Macaca mulatta TPD52L2 – TPD52 like 2

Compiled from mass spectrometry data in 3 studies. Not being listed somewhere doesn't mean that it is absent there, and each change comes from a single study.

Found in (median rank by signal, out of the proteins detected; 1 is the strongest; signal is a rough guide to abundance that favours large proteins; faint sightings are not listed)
- thymus | rank 680 of 6800 (1 study)
- fallopian tube | rank 750 of 6400 (1 study)
- skin of back | rank 700 of 5300 (1 study)
- aortic arch | rank 710 of 4800 (1 study)
- femoral artery | rank 620 of 3500 (1 study)
- adrenal gland | rank 920 of 7100 (1 study)
- carotid artery | rank 740 of 4500 (1 study)
- pancreas | rank 840 of 5300 (1 study)
- pituitary gland | rank 1000 of 7200 (1 study)
- lung | rank 1000 of 6200 (1 study)
- spleen | rank 1100 of 6400 (1 study)
- cecum | rank 1100 of 6500 (1 study)
- uterus | rank 1000 of 4800 (1 study)
- stomach | rank 1200 of 6600 (1 study)
- femoral vein | rank 870 of 3300 (1 study)
- ileocecum | rank 1200 of 5300 (1 study)
- thyroid gland | rank 1200 of 5000 (1 study)
- facial skin | rank 1000 of 3400 (1 study)
- ovary | rank 1200 of 4400 (1 study)
- supramarginal gyrus | rank 1500 of 6200 (1 study)
- frontal pole | rank 1600 of 6000 (1 study)
- heart | rank 1200 of 3300 (1 study)
- hypothalamus | rank 1800 of 6100 (1 study)
- kidney | rank 1800 of 5900 (1 study)
- entorhinal cortex | rank 830 of 1300 (1 study)
- hippocampus | rank 1900 of 5800 (1 study)
- duodenum | rank 2000 of 5900 (1 study)
- liver | rank 2000 of 4900 (1 study)
- superior temporal gyrus | rank 2400 of 6000 (1 study)

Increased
- gestation day 110 vs day 85, in albumin-depleted amniotic fluid from pregnant rhesus macaques: 1.9-fold (n=7)
- gestation day 135 vs day 85, in albumin-depleted amniotic fluid from pregnant rhesus macaques: 1.9-fold (n=7)